(S)-3-amino-2-methylpropionate transaminase (ABAT), Gallus gallus [E1C8M8]

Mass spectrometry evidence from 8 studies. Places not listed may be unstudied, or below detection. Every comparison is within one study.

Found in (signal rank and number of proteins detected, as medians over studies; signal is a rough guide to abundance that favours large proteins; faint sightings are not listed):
- brain  rank 580 of 6300 (1 study)
- liver  rank 450 of 3300 (2 studies, 350 to 550)
- midbrain  rank 1900 of 5800 (1 study)
- DT40 cells  rank 2900 of 5100 (2 studies, 2500 to 3300)
- chondrogenic micromass culture  rank 3200 of 5900 (1 study)

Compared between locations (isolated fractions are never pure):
- Gallus gallus embryo cells; migrasomes (trypsin) vs cell body: 1.9× higher (n=2)